Title: Protein content of cultured human umbilical vein endothelial cells exposed to purified IgG or inflammatory stimuli [1-405 of 1620]

Human umbilical vein endothelial cells (HUVEC) were grown in serum-containing medium and incubated for 24 hours with total IgG purified from people with systemic sclerosis (anti-topoisomerase I, anticentromere or anti-RNA polymerase III positive), people with lupus or healthy donors. Other cultures received interleukin-1 beta, tumour necrosis factor alpha or bacterial lipopolysaccharide as inflammatory positive controls, or were left unstimulated. Whole-cell lysates were analysed by label-free mass spectrometry, and this page pools every condition to show what the cells contain overall.

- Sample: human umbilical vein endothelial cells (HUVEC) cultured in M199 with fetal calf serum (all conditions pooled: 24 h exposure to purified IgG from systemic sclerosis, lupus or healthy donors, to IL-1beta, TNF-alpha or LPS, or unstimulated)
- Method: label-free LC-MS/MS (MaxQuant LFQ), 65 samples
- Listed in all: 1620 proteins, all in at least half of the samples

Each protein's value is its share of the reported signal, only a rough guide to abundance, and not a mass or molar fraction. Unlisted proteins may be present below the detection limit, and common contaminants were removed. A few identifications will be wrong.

1. ACTG1 — 74000 ppm
2. ACTA1/ACTC1/ACTA2/… — 51000 ppm
3. VIM — 29000 ppm
4. ANXA2/ANXA2P2 — 15000 ppm
5. TMSB4X — 13000 ppm
6. S100A6 — 13000 ppm
7. LGALS1 — 9000 ppm
8. GAPDH — 8300 ppm
9. CFL1 — 8000 ppm
10. EEF1A1/EEF1A1P5/EEF1A2 — 7600 ppm
11. HSPB1 — 6700 ppm
12. CD59 — 6000 ppm
13. TUBA1B — 5900 ppm
14. TUBA1C — 5900 ppm
15. PFN1 — 5800 ppm
16. ENO1 — 5700 ppm
17. HSPA6/HSPA7 — 5300 ppm
18. NPM1 — 5300 ppm
19. TXNDC5 — 5200 ppm
20. AHNAK — 5100 ppm
21. TMSB10 — 5000 ppm
22. PREP — 4900 ppm, found in 64 of 65
23. FKBP1A — 4900 ppm
24. HSP90AB1 — 4800 ppm
25. HSPA8 — 4800 ppm
26. LDHA — 4700 ppm
27. HSP90AA1 — 4700 ppm
28. TPM3 — 4600 ppm
29. TPM2 — 4600 ppm
30. TPM4 — 4600 ppm
31. TPM1 — 4600 ppm
32. TUBB — 4500 ppm
33. TUBB2A — 4200 ppm
34. H2AZ2/H2AZ1 — 4200 ppm, found in 59 of 65
35. TUBB3 — 4200 ppm
36. H2AC7 — 4200 ppm
37. H2AX — 4100 ppm
38. H2BC9/H2BC15/H2BC4/… — 4100 ppm
39. H2BC3/H2BC21/H2BC17/… — 4100 ppm
40. VCL — 3900 ppm
41. LDHB — 3800 ppm
42. HSP90AB2P — 3800 ppm
43. MT2A/MT1X/MT1G — 3800 ppm, found in 60 of 65
44. ANXA1 — 3700 ppm
45. TUBA8 — 3700 ppm
46. TUBA4A — 3600 ppm
47. HSPA1A/HSPA1B — 3400 ppm
48. LMNA — 3400 ppm
49. HSPA5 — 3400 ppm
50. MYH9 — 3400 ppm
51. CFL2 — 3300 ppm
52. PKM — 3300 ppm
53. EEF2 — 3200 ppm
54. HMGA1 — 3100 ppm
55. MYL6 — 3000 ppm
56. H1-4 — 3000 ppm
57. H1-2 — 3000 ppm
58. H1-3 — 3000 ppm
59. H1-5 — 3000 ppm
60. PPIB — 3000 ppm
61. TUBB4B — 3000 ppm
62. MSN — 2900 ppm
63. PRDX1 — 2900 ppm
64. TAGLN2 — 2800 ppm
65. YWHAZ — 2800 ppm
66. TGM2 — 2800 ppm
67. PPIA — 2700 ppm
68. PDIA3 — 2600 ppm
69. P4HB — 2600 ppm
70. ALDOA — 2600 ppm
71. PTMA — 2600 ppm
72. HSPD1 — 2600 ppm
73. TUBB6 — 2500 ppm
74. PRDX2 — 2500 ppm
75. CAV1 — 2500 ppm
76. HSP90B1 — 2500 ppm
77. CALR — 2500 ppm
78. ANXA5 — 2100 ppm
79. LEF1 — 2100 ppm, found in 54 of 65
80. RAN — 2100 ppm
81. RPS10/RPS10P5 — 2100 ppm
82. S100A11 — 2000 ppm, found in 64 of 65
83. HNRNPA1/HNRNPA1L3/HNRNPA1L2 — 2000 ppm
84. RPS12 — 2000 ppm
85. YWHAE — 1900 ppm
86. ENO2 — 1900 ppm
87. NCL — 1900 ppm
88. RPN2 — 1900 ppm
89. HNRNPA2B1 — 1900 ppm
90. HSPE1 — 1900 ppm
91. MARCKS — 1800 ppm
92. SH3BGRL3 — 1800 ppm, found in 63 of 65
93. FLNB — 1800 ppm
94. SERPINH1 — 1800 ppm
95. FLNA — 1800 ppm
96. NME2/NME2P1 — 1700 ppm
97. FLNC — 1700 ppm
98. CAVIN1 — 1700 ppm
99. RPS3A — 1600 ppm
100. PDIA6 — 1600 ppm
101. PGK1 — 1600 ppm
102. YWHAB — 1600 ppm
103. TKT — 1600 ppm
104. RAB6A/RAB6B — 1500 ppm
105. EEF1D — 1500 ppm
106. CALD1 — 1500 ppm
107. PGAM1 — 1500 ppm
108. RDX — 1500 ppm
109. CDC42 — 1500 ppm
110. ACTN1 — 1500 ppm
111. EIF6 — 1500 ppm
112. RAC1/RAC3 — 1400 ppm
113. RAC2 — 1400 ppm
114. ATP5F1A — 1400 ppm
115. MYH14 — 1400 ppm
116. KRT18 — 1400 ppm
117. ATP5F1B — 1400 ppm
118. RHOG — 1400 ppm, found in 64 of 65
119. PTMS — 1400 ppm
120. RPS20 — 1300 ppm
121. HNRNPH1 — 1300 ppm
122. MYO1C — 1300 ppm
123. HNRNPH2 — 1300 ppm
124. TPI1 — 1300 ppm
125. PCBP2/PCBP3 — 1300 ppm
126. ABCC1 — 1300 ppm, found in 40 of 65
127. RPL22 — 1300 ppm
128. EIF5A/EIF5A2/EIF5AL1 — 1300 ppm
129. CKAP4 — 1300 ppm
130. PCBP1 — 1300 ppm
131. CSRP1 — 1300 ppm
132. ALDH1A1 — 1300 ppm
133. CTSB — 1300 ppm
134. VDAC2 — 1300 ppm
135. VDAC1 — 1300 ppm
136. EZR — 1300 ppm
137. SUMO2 — 1300 ppm, found in 64 of 65
138. TXN — 1300 ppm
139. SUMO3 — 1300 ppm, found in 64 of 65
140. ARHGDIA — 1200 ppm
141. CD9 — 1200 ppm
142. MYH10 — 1200 ppm
143. LAMP1 — 1200 ppm
144. CALU — 1200 ppm
145. RPS3 — 1200 ppm
146. RPS27A — 1200 ppm
147. KRT19 — 1200 ppm
148. RACK1 — 1200 ppm
149. STMN1 — 1200 ppm
150. YWHAG — 1200 ppm
151. RPS8 — 1200 ppm
152. HNRNPK — 1100 ppm
153. NIN — 1100 ppm, found in 47 of 65
154. ANXA6 — 1100 ppm
155. HNRNPC — 1100 ppm
156. RPL23 — 1100 ppm
157. SLC25A5 — 1100 ppm
158. TALDO1 — 1100 ppm
159. RPS14 — 1100 ppm
160. RPSA/RPSA2 — 1100 ppm
161. ACTN4 — 1100 ppm
162. SLC25A6/SLC25A4 — 1100 ppm
163. CAP1 — 1000 ppm
164. HNRNPD — 1000 ppm
165. SRSF3 — 1000 ppm
166. EEF1G — 1000 ppm
167. RAB10 — 1000 ppm
168. RPL10A — 1000 ppm
169. RPL18A — 1000 ppm
170. RAB8B — 1000 ppm
171. RAB1B/RAB1C — 1000 ppm
172. CALM3/CALM2/CALM1 — 1000 ppm
173. CCT2 — 1000 ppm
174. RAB1A — 1000 ppm
175. SET/SETSIP — 1000 ppm
176. VAT1 — 1000 ppm
177. IMMT — 1000 ppm
178. GSTP1 — 1000 ppm
179. RPL26 — 1000 ppm
180. WDR1 — 990 ppm
181. RAB13 — 990 ppm, found in 64 of 65
182. YWHAQ — 980 ppm
183. RAB8A — 980 ppm
184. HMGB1/HMGB1P1 — 950 ppm
185. RCN1 — 950 ppm
186. RNH1 — 950 ppm
187. RPL9 — 950 ppm
188. RPL23A — 940 ppm
189. CAVIN2 — 940 ppm
190. MDH2 — 930 ppm
191. RPL12 — 890 ppm
192. RPLP2 — 890 ppm
193. RPS25 — 880 ppm
194. RPL30 — 880 ppm
195. VCP — 870 ppm
196. BASP1 — 870 ppm
197. DPYSL2 — 870 ppm
198. EEF1B2 — 860 ppm
199. RHOC — 860 ppm
200. RHOA — 860 ppm
201. TMEM109 — 850 ppm
202. PDIA4 — 850 ppm
203. RPS28 — 850 ppm
204. RPS11 — 840 ppm
205. RPL14 — 840 ppm
206. GNB2 — 830 ppm
207. NNMT — 830 ppm
208. HSPA9 — 830 ppm
209. MCAM — 830 ppm
210. GNB1 — 820 ppm
211. LASP1 — 820 ppm
212. ITGB1 — 810 ppm
213. PLOD2 — 810 ppm
214. SF3B2 — 810 ppm
215. HNRNPA3 — 800 ppm
216. GNB4 — 800 ppm
217. NACA — 800 ppm, found in 62 of 65
218. CSTB — 800 ppm
219. RPL31 — 800 ppm
220. CLTC — 790 ppm
221. SFPQ — 790 ppm
222. YWHAH — 780 ppm
223. GNAI2 — 780 ppm
224. HNRNPF — 780 ppm
225. RPS27 — 780 ppm
226. FUS — 770 ppm
227. RPS27L — 770 ppm
228. TAF15 — 760 ppm
229. PRDX5 — 760 ppm
230. NONO — 760 ppm
231. STIP1 — 760 ppm
232. CLIC1 — 750 ppm
233. PTBP1 — 750 ppm
234. GNAI3 — 750 ppm
235. RPS23 — 750 ppm
236. PARK7 — 740 ppm
237. GSTO1 — 740 ppm
238. GNAS — 740 ppm, found in 64 of 65
239. SLC25A3 — 740 ppm
240. RPS18 — 730 ppm
241. GANAB — 730 ppm
242. RPS19 — 730 ppm
243. HNRNPM — 730 ppm
244. PLS3 — 710 ppm
245. RAB11A/RAB11B — 710 ppm
246. RPS16 — 710 ppm
247. CTSD — 710 ppm
248. CCT8 — 700 ppm
249. CAPZA1 — 700 ppm
250. FSCN1 — 700 ppm
251. MVP — 700 ppm
252. RPS21 — 680 ppm
253. RPL8 — 680 ppm, found in 64 of 65
254. MIF — 680 ppm, found in 59 of 65
255. PFKP — 670 ppm
256. PHB2 — 670 ppm
257. SND1 — 670 ppm
258. MYDGF — 670 ppm
259. FLOT2 — 670 ppm, found in 64 of 65
260. RTN4 — 670 ppm
261. BCAP31 — 660 ppm
262. GNG12 — 660 ppm, found in 55 of 65
263. TCP1 — 660 ppm
264. ARPC4 — 660 ppm
265. PLEC — 650 ppm
266. DBN1 — 650 ppm
267. PEBP1 — 650 ppm
268. ACTR3 — 650 ppm
269. LMNB1 — 650 ppm
270. DSTN — 640 ppm, found in 64 of 65
271. JPT1 — 640 ppm
272. PEA15 — 640 ppm
273. GDI2 — 640 ppm
274. RPS2 — 630 ppm
275. UCHL1 — 630 ppm
276. RRBP1 — 630 ppm
277. COX4I1 — 630 ppm
278. UBE2N/UBE2NL — 630 ppm
279. PSAP — 630 ppm
280. EHD4 — 630 ppm
281. RALA — 620 ppm
282. RAP1B/RAP1BL — 620 ppm
283. EFEMP1 — 620 ppm
284. PROCR — 620 ppm
285. TLN1 — 610 ppm
286. UTRN — 610 ppm
287. RPL5 — 600 ppm
288. SARS1 — 600 ppm, found in 63 of 65
289. CAPZB — 600 ppm
290. EIF3A — 600 ppm
291. LMNB2 — 590 ppm
292. RPN1 — 590 ppm
293. SOD1 — 590 ppm
294. HYOU1 — 590 ppm
295. CCT4 — 580 ppm
296. CCT6A — 580 ppm
297. TUFM — 580 ppm
298. UBA1 — 580 ppm
299. BCLAF1 — 580 ppm
300. XRCC5 — 580 ppm
301. HNRNPU — 570 ppm
302. RPL24 — 570 ppm
303. CANX — 570 ppm
304. PRKCSH — 570 ppm
305. TPD52L2 — 570 ppm
306. PNP — 560 ppm
307. CCT5 — 560 ppm
308. RPLP0/RPLP0P6 — 560 ppm
309. TAGLN — 560 ppm
310. CCT7 — 560 ppm
311. SERBP1 — 550 ppm
312. PSMA5 — 550 ppm, found in 64 of 65
313. CCT3 — 550 ppm
314. TTN — 540 ppm, found in 39 of 65
315. ANPEP — 540 ppm
316. PA2G4 — 540 ppm
317. ARPC2 — 530 ppm
318. EIF4A1 — 530 ppm
319. VAMP3/VAMP2 — 530 ppm, found in 60 of 65
320. MAP4 — 530 ppm
321. RPL11 — 530 ppm
322. PRDX6 — 530 ppm
323. PGD — 520 ppm
324. STOM — 520 ppm
325. THBS1 — 520 ppm
326. SYNCRIP — 520 ppm
327. HNRNPR — 520 ppm
328. PPP2R1A — 510 ppm
329. CTSZ — 510 ppm
330. RBMX/RBMXL1 — 510 ppm
331. PSMB6 — 510 ppm
332. CAPN2 — 500 ppm
333. ICAM2 — 500 ppm
334. DYNC1H1 — 500 ppm
335. CDC37 — 500 ppm
336. EIF2S1 — 500 ppm, found in 64 of 65
337. PRCP — 490 ppm
338. FDPS — 490 ppm
339. RPS5 — 490 ppm
340. CTTN — 490 ppm
341. SRP9 — 490 ppm
342. GOT2 — 490 ppm
343. ATP5PB — 490 ppm
344. DDX39B — 490 ppm
345. CYB5R3 — 490 ppm, found in 64 of 65
346. SNRPD2 — 480 ppm, found in 55 of 65
347. PTGES3 — 480 ppm
348. HNRNPH3 — 480 ppm
349. CRIP2 — 480 ppm
350. RPL17 — 480 ppm
351. PSMB5 — 480 ppm
352. ARCN1 — 480 ppm
353. EIF4A2 — 480 ppm
354. MTPN — 480 ppm
355. ACTR2 — 470 ppm, found in 64 of 65
356. S100A10 — 470 ppm, found in 63 of 65
357. HMGB2 — 470 ppm
358. TMED10 — 470 ppm
359. APMAP — 460 ppm
360. RPRD1B — 460 ppm, found in 62 of 65
361. PCNA — 460 ppm
362. DDX39A — 460 ppm
363. GDI1 — 460 ppm
364. ARHGDIB — 460 ppm
365. KCTD12 — 450 ppm
366. RPL10 — 450 ppm, found in 63 of 65
367. PSMA3 — 450 ppm
368. HNRNPL — 450 ppm
369. RPS17 — 450 ppm
370. GLUD1 — 450 ppm
371. ALYREF — 450 ppm, found in 64 of 65
372. NQO1 — 450 ppm
373. TBCA — 440 ppm
374. CTNNA1 — 440 ppm
375. RPS4X — 440 ppm
376. PSMB7 — 440 ppm
377. HSD17B12 — 440 ppm
378. PABPC1/PABPC3 — 430 ppm
379. RAB7A — 430 ppm
380. VWF — 430 ppm
381. BSG — 430 ppm
382. MDH1 — 430 ppm
383. TMED7 — 430 ppm
384. KPNB1 — 430 ppm
385. ARPC1B — 430 ppm
386. EIF4H — 430 ppm
387. SSR4 — 430 ppm
388. ZYX — 420 ppm
389. COPB2 — 420 ppm
390. SPTAN1 — 420 ppm
391. XRCC6 — 420 ppm
392. CORO1C — 420 ppm
393. PABPC4 — 410 ppm
394. PHB1 — 410 ppm
395. SEPTIN7 — 410 ppm
396. MARCKSL1 — 410 ppm, found in 64 of 65
397. PPA1 — 410 ppm
398. RPL37A — 400 ppm
399. RPL7 — 400 ppm
400. HMGN2 — 400 ppm
401. PSMA4 — 400 ppm
402. RANBP1 — 400 ppm
403. ENG — 400 ppm
404. RALB — 400 ppm
405. DPYSL3 — 400 ppm

Cytoskeletal proteins lead the list: cytoplasmic and muscle-type alpha actins, vimentin, tubulins, tropomyosins, cofilin, profilin and thymosins, followed by chaperones such as HSP90 and HSP70 family members and glycolytic enzymes like GAPDH, enolase and lactate dehydrogenase. Annexins A1 and A2, galectin-1, S100A6 and the complement inhibitor CD59 are also abundant, consistent with cultured endothelium. Values are each protein's share of total measured intensity, not absolute amounts. All cultures derive from one commercial HUVEC stock, so the replicates are repeated cultures of the same cells, not independent donors. Because the pool mixes cells exposed to IgG, cytokines and LPS, levels reflect an average over stimulated and unstimulated states.